# Dorsal root ganglion proteome of adolescent male mice 10 days after spared nerve injury versus sham surgery

Spared nerve injury cuts and ligates the tibial and common peroneal branches of the sciatic nerve and leaves the sural branch intact. It is a standard mouse model of neuropathic pain. Lumbar L3–L5 dorsal root ganglia hold the cell bodies of sensory neurons projecting into the sciatic nerve, along with satellite glia, resident immune cells and blood vessels. Sham animals had the nerve exposed but not injured, and all mice were 4 weeks old at surgery.

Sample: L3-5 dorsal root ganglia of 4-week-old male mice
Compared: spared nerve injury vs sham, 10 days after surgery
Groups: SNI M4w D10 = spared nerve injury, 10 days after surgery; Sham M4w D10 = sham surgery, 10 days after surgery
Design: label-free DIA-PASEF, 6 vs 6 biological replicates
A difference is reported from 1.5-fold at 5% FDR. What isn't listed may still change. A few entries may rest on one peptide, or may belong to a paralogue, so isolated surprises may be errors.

Of 9819 proteins tested, 30 were higher and 3 lower in “SNI M4w D10” than in “Sham M4w D10”.

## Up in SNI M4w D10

| symbol | accession | protein name | fold | same direction in |
| --- | --- | --- | --- | --- |
| Gpr151 | Q7TSN6 | G-protein coupled receptor 151 protein | 4.4-fold | 5/5 |
| Nts | Q9D3P9 | Neurotensin/neuromedin N | 2.7-fold | 6/6 |
| Sez6l | Q6P1D5 | Seizure 6-like protein | 2.1-fold | 6/6 |
| Pde1a | Q61481 | Dual specificity calcium/calmodulin-dependent 3',5'-cyclic nucleotide phosphodiesterase 1A | 2-fold | 6/6 |
| Jun | P05627 | Transcription factor Jun | 1.9-fold | 6/6 |
| Arg2 | O08691 | Arginase-2, mitochondrial | 1.9-fold | 6/6 |
| C1qb | P14106 | Complement C1q subcomponent subunit B | 1.9-fold | 6/6 |
| Gap43 | P06837 | Neuromodulin | 1.9-fold | 6/6 |
| Cryba2 | Q9JJV1 | Beta-crystallin A2 | 1.9-fold | 6/6 |
| H2bc21 | Q64524 | Histone H2B type 2-E | 1.9-fold | 6/6 |
| Lgals3 | P16110 | Galectin-3 | 1.8-fold | 6/6 |
| C1qc | Q02105 | Complement C1q subcomponent subunit C | 1.8-fold | 6/6 |
| Nudt17 | Q9CWD3 | m7GpppN-mRNA hydrolase NUDT17 | 1.8-fold | 6/6 |
| Srxn1 | Q9D975 | Sulfiredoxin-1 | 1.8-fold | 6/6 |
| Rasgrf2 | P70392 | Ras-specific guanine nucleotide-releasing factor 2 | 1.8-fold | 6/6 |
| Sbno2 | Q7TNB8 | Protein strawberry notch homolog 2 | 1.7-fold | 6/6 |
| Ccr1 | P51675 | C-C chemokine receptor type 1 | 1.7-fold | 6/6 |
| Cyp1b1 | Q64429 | Cytochrome P450 1B1 | 1.6-fold | 6/6 |
| Tes | P47226 | Testin | 1.6-fold | 6/6 |
| Flrt3 | Q8BGT1 | Leucine-rich repeat transmembrane protein FLRT3 | 1.6-fold | 6/6 |
| Tnik | P83510 | Traf2 and NCK-interacting protein kinase | 1.6-fold | 6/6 |
| Sema4f | Q9Z123 | Semaphorin-4F | 1.6-fold | 6/6 |
| Tnc | Q80YX1 | Tenascin | 1.6-fold | 6/6 |
| Fyb1 | O35601 | FYN-binding protein 1 | 1.5-fold | 6/6 |
| Mvp | Q9EQK5 | Major vault protein | 1.5-fold | 6/6 |
| Loxl2 | P58022 | Lysyl oxidase homolog 2 | 1.5-fold | 6/6 |
| Col8a2 | P25318 | Collagen alpha-2(VIII) chain | 1.5-fold | 6/6 |
| Vav1 | P27870 | Proto-oncogene vav | 1.5-fold | 6/6 |
| Gfra1 | P97785 | GDNF family receptor alpha-1 | 1.5-fold | 6/6 |
| Ctss | O70370 | Cathepsin S | 1.5-fold | 6/6 |

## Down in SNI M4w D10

| gene name | protein id | protein | fold | same direction in |
| --- | --- | --- | --- | --- |
| Htr3a | P23979 | 5-hydroxytryptamine receptor 3A | 1.6-fold | 6/6 |
| Olfm2 | Q8BM13 | Noelin-2 | 1.6-fold | 6/6 |
| Vstm2l | Q6PDS0 | V-set and transmembrane domain-containing protein 2-like protein | 1.5-fold | 6/6 |

The increases are dominated by injury- and regeneration-associated neuronal proteins: Gpr151, Jun, Gap43, Sez6l, Gfra1 and Flrt3. The complement C1q subunits B and C, galectin-3, Ccr1 and Vav1 also rise, consistent with macrophage accumulation in the ganglion. Because only part of the neurons in these ganglia are axotomized, neuronal changes are diluted in whole-ganglion measurements.